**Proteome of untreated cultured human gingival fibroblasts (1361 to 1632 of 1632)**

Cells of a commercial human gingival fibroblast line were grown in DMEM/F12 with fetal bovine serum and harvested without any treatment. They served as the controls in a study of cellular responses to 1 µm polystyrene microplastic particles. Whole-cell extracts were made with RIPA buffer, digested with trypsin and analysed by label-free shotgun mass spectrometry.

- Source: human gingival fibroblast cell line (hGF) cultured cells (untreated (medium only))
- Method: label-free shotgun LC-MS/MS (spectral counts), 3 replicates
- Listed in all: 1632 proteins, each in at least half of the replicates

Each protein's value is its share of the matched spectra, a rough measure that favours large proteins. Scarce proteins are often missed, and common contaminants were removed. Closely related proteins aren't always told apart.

- CD9 (CD9 antigen)  120 ppm
- PSMB9 (Proteasome subunit beta type-9)  120 ppm
- WASH6P (WAS protein family homolog 6)  120 ppm
- RO60 (RNA-binding protein RO60)  120 ppm
- AP3S1 (AP-3 complex subunit sigma-1)  120 ppm
- TXNDC12 (Thioredoxin domain-containing protein 12)  120 ppm
- EXOC4 (Exocyst complex component 4)  120 ppm, found in 2 of 3
- TOMM34 (Mitochondrial import receptor subunit TOM34)  120 ppm, found in 2 of 3
- RAP2B (Ras-related protein Rap-2b)  120 ppm, found in 2 of 3
- SART1 (U4/U6.U5 tri-snRNP-associated protein 1)  120 ppm
- PPIF (Peptidyl-prolyl cis-trans isomerase F, mitochondrial)  120 ppm
- ELMO2 (Engulfment and cell motility protein 2)  120 ppm
- ALDH3A1 (Aldehyde dehydrogenase, dimeric NADP-preferring)  120 ppm
- HAGH (Hydroxyacylglutathione hydrolase, mitochondrial)  120 ppm
- CPSF7 (Cleavage and polyadenylation specificity factor subunit 7)  120 ppm
- CYP1B1 (Cytochrome P450 1B1)  120 ppm
- PPP1CB (Serine/threonine-protein phosphatase PP1-beta catalytic subunit)  120 ppm
- PRPS1 (Ribose-phosphate pyrophosphokinase 1)  120 ppm, found in 2 of 3
- SNRPD2 (Small nuclear ribonucleoprotein Sm D2)  120 ppm, found in 2 of 3
- ACOT2/ACOT1 (Acyl-coenzyme A thioesterase 2, mitochondrial)  120 ppm, found in 2 of 3
- AP1G1 (AP-1 complex subunit gamma-1)  120 ppm, found in 2 of 3
- VAPB (Vesicle-associated membrane protein-associated protein B/C)  120 ppm, found in 2 of 3
- FHIP2A (FHF complex subunit HOOK interacting protein 2A)  99 ppm, found in 2 of 3
- SMC3 (Structural maintenance of chromosomes protein 3)  99 ppm, found in 2 of 3
- GBA1 (Lysosomal acid glucosylceramidase)  99 ppm, found in 2 of 3
- CRTAP (Cartilage-associated protein)  99 ppm, found in 2 of 3
- RBBP7 (Histone-binding protein RBBP7)  99 ppm, found in 2 of 3
- EIF1AX (Eukaryotic translation initiation factor 1A, X-chromosomal)  98 ppm, found in 2 of 3
- PRPF8 (Pre-mRNA-processing-splicing factor 8)  98 ppm, found in 2 of 3
- PTGR1 (Prostaglandin reductase 1)  98 ppm, found in 2 of 3
- GRIPAP1 (GRIP1-associated protein 1)  98 ppm, found in 2 of 3
- PDE12 (2',5'-phosphodiesterase 12)  98 ppm
- CUL4B (Cullin-4B)  98 ppm
- BZW1 (eIF5-mimic protein 2)  98 ppm
- SRSF3 (Serine/arginine-rich splicing factor 3)  98 ppm
- ADPRS (ADP-ribosylhydrolase ARH3)  98 ppm
- ARL6IP1 (ADP-ribosylation factor-like protein 6-interacting protein 1)  98 ppm
- GNB4 (Guanine nucleotide-binding protein subunit beta-4)  98 ppm
- HSPBP1 (Hsp70-binding protein 1)  98 ppm
- RHOC (Rho-related GTP-binding protein RhoC)  98 ppm
- TBK1 (Serine/threonine-protein kinase TBK1)  98 ppm
- SAFB (Scaffold attachment factor B1)  98 ppm
- LAMTOR1 (Ragulator complex protein LAMTOR1)  98 ppm
- RAB8B (Ras-related protein Rab-8B)  98 ppm
- FKBP15 (FK506-binding protein 15)  98 ppm
- SEC11A (Signal peptidase complex catalytic subunit SEC11A)  98 ppm
- EIF4G3 (Eukaryotic translation initiation factor 4 gamma 3)  98 ppm
- EMC2 (ER membrane protein complex subunit 2)  98 ppm
- ARIH1 (E3 ubiquitin-protein ligase ARIH1)  98 ppm
- DEGS1 (Sphingolipid delta(4)-desaturase DES1)  98 ppm
- ATP5PD (ATP synthase peripheral stalk subunit d, mitochondrial)  98 ppm
- TIMM44 (Mitochondrial import inner membrane translocase subunit TIM44)  98 ppm
- TM9SF2 (Transmembrane 9 superfamily member 2)  98 ppm
- MCM2 (DNA replication licensing factor MCM2)  98 ppm
- ARPC3 (Actin-related protein 2/3 complex subunit 3)  98 ppm
- PIP4K2A (Phosphatidylinositol 5-phosphate 4-kinase type-2 alpha)  98 ppm
- GPX8 (Probable glutathione peroxidase 8)  98 ppm
- VPS26C (Vacuolar protein sorting-associated protein 26C)  98 ppm
- TAF15 (TATA-binding protein-associated factor 2N)  98 ppm
- GLIPR2 (Golgi-associated plant pathogenesis-related protein 1)  98 ppm
- EDC4 (Enhancer of mRNA-decapping protein 4)  98 ppm
- CTSA (Lysosomal protective protein)  98 ppm
- TOLLIP (Toll-interacting protein)  98 ppm
- HIP1 (Huntingtin-interacting protein 1)  98 ppm
- PPA2 (Inorganic pyrophosphatase 2, mitochondrial)  98 ppm
- HINT2 (Adenosine 5'-monophosphoramidase HINT2)  98 ppm
- PRRX1/PRRX2 (Paired mesoderm homeobox protein 1)  98 ppm
- MANF (Mesencephalic astrocyte-derived neurotrophic factor)  98 ppm
- REXO2 (Oligoribonuclease, mitochondrial)  98 ppm
- RECQL (ATP-dependent DNA helicase Q1)  98 ppm
- ZC3H15 (Zinc finger CCCH domain-containing protein 15)  98 ppm
- LSM3 (U6 snRNA-associated Sm-like protein LSm3)  98 ppm
- PCK2 (Phosphoenolpyruvate carboxykinase [GTP], mitochondrial)  98 ppm
- IVD (Isovaleryl-CoA dehydrogenase, mitochondrial)  98 ppm
- FBLIM1 (Filamin-binding LIM protein 1)  98 ppm
- NXN (Nucleoredoxin)  98 ppm
- TMSB4X (Thymosin beta-4)  98 ppm
- ERH (Enhancer of rudimentary homolog)  98 ppm
- LEMD2 (LEM domain-containing protein 2)  98 ppm
- RIPK1 (Receptor-interacting serine/threonine-protein kinase 1)  98 ppm
- AKR7A2 (Aflatoxin B1 aldehyde reductase member 2)  98 ppm
- NFATC4 (Nuclear factor of activated T-cells, cytoplasmic 4)  98 ppm
- ENG (Endoglin)  98 ppm
- CHMP2A (Charged multivesicular body protein 2a)  98 ppm
- PTGES3 (Prostaglandin E synthase 3)  98 ppm
- WASHC5 (WASH complex subunit 5)  98 ppm
- SCAMP3 (Secretory carrier-associated membrane protein 3)  98 ppm
- PPP2R5D (Serine/threonine-protein phosphatase 2A 56 kDa regulatory subunit delta isoform)  98 ppm, found in 2 of 3
- GMPR2 (GMP reductase 2)  98 ppm, found in 2 of 3
- PSMB7 (Proteasome subunit beta type-7)  98 ppm, found in 2 of 3
- TUBG1/TUBG2 (Tubulin gamma-1 chain)  98 ppm, found in 2 of 3
- GORASP2 (Golgi reassembly-stacking protein 2)  98 ppm, found in 2 of 3
- SNU13 (NHP2-like protein 1)  98 ppm, found in 2 of 3
- APOL2 (Apolipoprotein L2)  98 ppm, found in 2 of 3
- BIN1 (Myc box-dependent-interacting protein 1)  98 ppm, found in 2 of 3
- OSTF1 (Osteoclast-stimulating factor 1)  98 ppm, found in 2 of 3
- STAM2 (Signal transducing adapter molecule 2)  98 ppm, found in 2 of 3
- ARFGAP2 (ADP-ribosylation factor GTPase-activating protein 2)  98 ppm, found in 2 of 3
- RPL37A (Large ribosomal subunit protein eL43)  98 ppm, found in 2 of 3
- SSR3 (Translocon-associated protein subunit gamma)  97 ppm
- SPTLC2 (Serine palmitoyltransferase 2)  97 ppm
- SRSF5 (Serine/arginine-rich splicing factor 5)  97 ppm
- POTEE (POTE ankyrin domain family member E)  97 ppm
- PGM2 (Phosphopentomutase)  97 ppm
- HINT1 (Adenosine 5'-monophosphoramidase HINT1)  97 ppm
- EIF4H (Eukaryotic translation initiation factor 4H)  97 ppm
- CD151 (CD151 antigen)  97 ppm
- L3HYPDH (Trans-3-hydroxy-L-proline dehydratase)  97 ppm
- USP9X (Ubiquitin carboxyl-terminal hydrolase 9X)  97 ppm
- STX7 (Syntaxin-7)  97 ppm
- HADH (Hydroxyacyl-coenzyme A dehydrogenase, mitochondrial)  97 ppm
- TKFC (Triokinase/FMN cyclase)  97 ppm
- EHBP1 (EH domain-binding protein 1)  97 ppm
- SUMF1 (Formylglycine-generating enzyme)  97 ppm
- CUL4A (Cullin-4A)  97 ppm
- NCAPD2 (Condensin complex subunit 1)  97 ppm
- YKT6 (Synaptobrevin homolog YKT6)  97 ppm
- RWDD1 (RWD domain-containing protein 1)  97 ppm
- NUCKS1 (Nuclear ubiquitous casein and cyclin-dependent kinase substrate 1)  97 ppm
- VPS16 (Vacuolar protein sorting-associated protein 16 homolog)  97 ppm
- SLC25A1 (Tricarboxylate transport protein, mitochondrial)  97 ppm
- STAT3 (Signal transducer and activator of transcription 3)  97 ppm
- BOLA2 (BolA-like protein 2)  97 ppm
- CSTF2/CSTF2T (Cleavage stimulation factor subunit 2)  97 ppm
- TMX1 (Thioredoxin-related transmembrane protein 1)  97 ppm
- ADK (Adenosine kinase)  97 ppm
- LAMTOR5 (Ragulator complex protein LAMTOR5)  97 ppm
- BDH2 (Dehydrogenase/reductase SDR family member 6)  97 ppm
- CBX5 (Chromobox protein homolog 5)  97 ppm
- PTPN1 (Tyrosine-protein phosphatase non-receptor type 1)  97 ppm
- NIT2 (Omega-amidase NIT2)  97 ppm
- NDUFS3 (NADH dehydrogenase [ubiquinone] iron-sulfur protein 3, mitochondrial)  97 ppm
- TAP1 (Antigen peptide transporter 1)  97 ppm
- OCIAD1 (OCIA domain-containing protein 1)  97 ppm
- ASNS (Asparagine synthetase [glutamine-hydrolyzing])  97 ppm
- CYC1 (Cytochrome c1, heme protein, mitochondrial)  97 ppm
- TCP11L1 (T-complex protein 11-like protein 1)  97 ppm
- SGSH (N-sulphoglucosamine sulphohydrolase)  97 ppm, found in 2 of 3
- COPS2 (COP9 signalosome complex subunit 2)  97 ppm, found in 2 of 3
- PBXIP1 (Pre-B-cell leukemia transcription factor-interacting protein 1)  97 ppm, found in 2 of 3
- FKBP3 (Peptidyl-prolyl cis-trans isomerase FKBP3)  97 ppm, found in 2 of 3
- GNPNAT1 (Glucosamine 6-phosphate N-acetyltransferase)  97 ppm, found in 2 of 3
- VPS4B (Vacuolar protein sorting-associated protein 4B)  97 ppm, found in 2 of 3
- TSG101 (Tumor susceptibility gene 101 protein)  97 ppm, found in 2 of 3
- IGFBP4 (Insulin-like growth factor-binding protein 4)  97 ppm, found in 2 of 3
- PTPN12 (Tyrosine-protein phosphatase non-receptor type 12)  96 ppm, found in 2 of 3
- CDC42EP1 (Cdc42 effector protein 1)  96 ppm, found in 2 of 3
- MTR (Methionine synthase)  74 ppm, found in 2 of 3
- API5 (Apoptosis inhibitor 5)  74 ppm, found in 2 of 3
- ARL3 (ADP-ribosylation factor-like protein 3)  74 ppm, found in 2 of 3
- COL2A1 (Collagen alpha-1(II) chain)  74 ppm, found in 2 of 3
- LRRN4CL (LRRN4 C-terminal-like protein)  74 ppm, found in 2 of 3
- ACSL4 (Long-chain-fatty-acid--CoA ligase 4)  74 ppm, found in 2 of 3
- BCCIP (BRCA2 and CDKN1A-interacting protein)  74 ppm, found in 2 of 3
- RBM12 (RNA-binding protein 12)  74 ppm, found in 2 of 3
- ARFGAP1 (ADP-ribosylation factor GTPase-activating protein 1)  74 ppm, found in 2 of 3
- BZW2 (eIF5-mimic protein 1)  74 ppm, found in 2 of 3
- JPT2 (Jupiter microtubule associated homolog 2)  74 ppm, found in 2 of 3
- EIF3J (Eukaryotic translation initiation factor 3 subunit J)  74 ppm, found in 2 of 3
- THBS2 (Thrombospondin-2)  74 ppm, found in 2 of 3
- SUPT5H (Transcription elongation factor SPT5)  74 ppm, found in 2 of 3
- CCS (Copper chaperone for superoxide dismutase)  74 ppm, found in 2 of 3
- SELENBP1 (Methanethiol oxidase)  74 ppm, found in 2 of 3
- PGRMC1 (Membrane-associated progesterone receptor component 1)  74 ppm, found in 2 of 3
- ERAP2 (Endoplasmic reticulum aminopeptidase 2)  74 ppm, found in 2 of 3
- BCAT1 (Branched-chain-amino-acid aminotransferase, cytosolic)  74 ppm, found in 2 of 3
- NFS1 (Cysteine desulfurase)  74 ppm, found in 2 of 3
- TNS1 (Tensin-1)  74 ppm, found in 2 of 3
- KLC2 (Kinesin light chain 2)  74 ppm, found in 2 of 3
- GOPC (Golgi-associated PDZ and coiled-coil motif-containing protein)  74 ppm, found in 2 of 3
- DDX23 (Probable ATP-dependent RNA helicase DDX23)  74 ppm, found in 2 of 3
- GET3 (ATPase GET3)  74 ppm, found in 2 of 3
- SLC25A12 (Electrogenic aspartate/glutamate antiporter SLC25A12, mitochondrial)  74 ppm, found in 2 of 3
- VPS52 (Vacuolar protein sorting-associated protein 52 homolog)  74 ppm, found in 2 of 3
- FCHSD1 (F-BAR and double SH3 domains protein 1)  74 ppm, found in 2 of 3
- SEC24A (Protein transport protein Sec24A)  74 ppm, found in 2 of 3
- COX6C (Cytochrome c oxidase subunit 6C)  74 ppm, found in 2 of 3
- MRE11 (Double-strand break repair protein MRE11)  74 ppm, found in 2 of 3
- ILVBL (2-hydroxyacyl-CoA lyase 2)  74 ppm, found in 2 of 3
- SNRPGP15/SNRPG (Putative small nuclear ribonucleoprotein G-like protein 15)  73 ppm
- SNX12 (Sorting nexin-12)  73 ppm
- MSRB3 (Methionine-R-sulfoxide reductase B3)  73 ppm
- GOLIM4 (Golgi integral membrane protein 4)  73 ppm
- DPP7 (Dipeptidyl peptidase 2)  73 ppm
- POLR1C (DNA-directed RNA polymerases I and III subunit RPAC1)  73 ppm
- PGRMC2 (Membrane-associated progesterone receptor component 2)  73 ppm
- DDX42 (ATP-dependent RNA helicase DDX42)  73 ppm
- COPS3 (COP9 signalosome complex subunit 3)  73 ppm
- GNA11 (Guanine nucleotide-binding protein subunit alpha-11)  73 ppm
- SAMHD1 (Deoxynucleoside triphosphate triphosphohydrolase SAMHD1)  73 ppm
- CPQ (Carboxypeptidase Q)  73 ppm
- STAM (Signal transducing adapter molecule 1)  73 ppm
- ATAD3B (ATPase family AAA domain-containing protein 3B)  73 ppm
- CBX1 (Chromobox protein homolog 1)  73 ppm
- ALDH1B1 (Aldehyde dehydrogenase X, mitochondrial)  73 ppm
- EML2 (Echinoderm microtubule-associated protein-like 2)  73 ppm
- RALB (Ras-related protein Ral-B)  73 ppm
- VAMP2 (Vesicle-associated membrane protein 2)  73 ppm
- SLC25A5 (ADP/ATP translocase 2)  73 ppm
- ATP2B1 (Plasma membrane calcium-transporting ATPase 1)  73 ppm
- XPOT (Exportin-T)  73 ppm
- NBAS (NBAS subunit of NRZ tethering complex)  73 ppm
- LMF2 (Lipase maturation factor 2)  73 ppm
- ELAVL1 (ELAV-like protein 1)  73 ppm
- SF3A3 (Splicing factor 3A subunit 3)  73 ppm
- RUFY1 (RUN and FYVE domain-containing protein 1)  73 ppm
- PURB (Transcriptional regulator protein Pur-beta)  73 ppm
- RETREG3 (Reticulophagy regulator 3)  73 ppm
- PDIA5 (Protein disulfide-isomerase A5)  73 ppm
- SART3 (Spliceosome associated factor 3, U4/U6 recycling protein)  73 ppm
- TBCC (Tubulin-specific chaperone C)  73 ppm
- CD81 (CD81 antigen)  73 ppm
- Q6ZSR9 (Uncharacterized protein FLJ45252)  73 ppm
- ZNF428 (Zinc finger protein 428)  73 ppm
- GAA (Lysosomal alpha-glucosidase)  73 ppm
- PYCR3 (Pyrroline-5-carboxylate reductase 3)  73 ppm
- TP53I3 (Quinone oxidoreductase PIG3)  73 ppm
- SRSF7 (Serine/arginine-rich splicing factor 7)  73 ppm
- STX4 (Syntaxin-4)  73 ppm
- NUP205 (Nuclear pore complex protein Nup205)  73 ppm
- CPOX (Oxygen-dependent coproporphyrinogen-III oxidase, mitochondrial)  73 ppm
- NQO2 (Ribosyldihydronicotinamide dehydrogenase [quinone])  73 ppm
- LNPK (Endoplasmic reticulum junction formation protein lunapark)  73 ppm
- MRPL12 (Large ribosomal subunit protein bL12m)  73 ppm
- NDUFV2 (NADH dehydrogenase [ubiquinone] flavoprotein 2, mitochondrial)  73 ppm
- ATP5PB (ATP synthase peripheral stalk subunit b, mitochondrial)  73 ppm
- RANBP3 (Ran-binding protein 3)  73 ppm
- BICC1 (Protein bicaudal C homolog 1)  73 ppm
- U2AF2 (Splicing factor U2AF 65 kDa subunit)  73 ppm
- CSK (Tyrosine-protein kinase CSK)  73 ppm
- CUTA (Protein CutA)  73 ppm, found in 2 of 3
- NAPG (Gamma-soluble NSF attachment protein)  73 ppm, found in 2 of 3
- DTD1 (D-aminoacyl-tRNA deacylase 1)  73 ppm, found in 2 of 3
- PVR (Poliovirus receptor)  73 ppm, found in 2 of 3
- RIN1 (Ras and Rab interactor 1)  73 ppm, found in 2 of 3
- ZNF185 (Zinc finger protein 185)  73 ppm, found in 2 of 3
- NMT2 (Glycylpeptide N-tetradecanoyltransferase 2)  73 ppm, found in 2 of 3
- NDUFV1 (NADH dehydrogenase [ubiquinone] flavoprotein 1, mitochondrial)  73 ppm, found in 2 of 3
- BAG6 (Large proline-rich protein BAG6)  73 ppm, found in 2 of 3
- EPS8L2 (Epidermal growth factor receptor kinase substrate 8-like protein 2)  73 ppm, found in 2 of 3
- APBB1IP (Amyloid beta A4 precursor protein-binding family B member 1-interacting protein)  73 ppm, found in 2 of 3
- ARHGEF1 (Rho guanine nucleotide exchange factor 1)  73 ppm, found in 2 of 3
- SRP19 (Signal recognition particle 19 kDa protein)  73 ppm, found in 2 of 3
- PPP2R5E (Serine/threonine-protein phosphatase 2A 56 kDa regulatory subunit epsilon isoform)  73 ppm, found in 2 of 3
- HIBADH (3-hydroxyisobutyrate dehydrogenase, mitochondrial)  73 ppm, found in 2 of 3
- GNL1 (Guanine nucleotide-binding protein-like 1)  73 ppm, found in 2 of 3
- ACOT9 (Acyl-coenzyme A thioesterase 9, mitochondrial)  73 ppm, found in 2 of 3
- PRCP (Lysosomal Pro-X carboxypeptidase)  73 ppm, found in 2 of 3
- GATD3 (Glutamine amidotransferase-like class 1 domain-containing protein 3, mitochondrial)  73 ppm, found in 2 of 3
- G3BP2 (Ras GTPase-activating protein-binding protein 2)  73 ppm, found in 2 of 3
- CDH6 (Cadherin-6)  73 ppm, found in 2 of 3
- ERLIN1 (Erlin-1)  73 ppm, found in 2 of 3
- COASY (Bifunctional coenzyme A synthase)  73 ppm, found in 2 of 3
- FHL3 (Four and a half LIM domains protein 3)  73 ppm, found in 2 of 3
- SDF4 (45 kDa calcium-binding protein)  72 ppm, found in 2 of 3
- MAP4K5 (Mitogen-activated protein kinase kinase kinase kinase 5)  72 ppm, found in 2 of 3
- HYPK (Huntingtin-interacting protein K)  72 ppm, found in 2 of 3
- ITPA (Inosine triphosphate pyrophosphatase)  72 ppm, found in 2 of 3
- CLIC6 (Chloride intracellular channel protein 6)  72 ppm, found in 2 of 3
- NUTF2 (Nuclear transport factor 2)  72 ppm, found in 2 of 3
- CRELD1 (Protein disulfide isomerase CRELD1)  72 ppm, found in 2 of 3
- TMED4 (Transmembrane emp24 domain-containing protein 4)  72 ppm, found in 2 of 3
- TP53I11 (Tumor protein p53-inducible protein 11)  72 ppm, found in 2 of 3
- TOP1 (DNA topoisomerase 1)  72 ppm, found in 2 of 3
- FLOT2 (Flotillin-2)  72 ppm, found in 2 of 3
- NAE1 (NEDD8-activating enzyme E1 regulatory subunit)  72 ppm, found in 2 of 3
- CTBP1 (C-terminal-binding protein 1)  72 ppm, found in 2 of 3
- AIMP2 (Aminoacyl tRNA synthase complex-interacting multifunctional protein 2)  72 ppm, found in 2 of 3
- U2AF1 (Splicing factor U2AF 35 kDa subunit)  72 ppm, found in 2 of 3
- PDGFRA (Platelet-derived growth factor receptor alpha)  72 ppm, found in 2 of 3
- PTX3 (Pentraxin-related protein PTX3)  72 ppm, found in 2 of 3
- NUP155 (Nuclear pore complex protein Nup155)  72 ppm, found in 2 of 3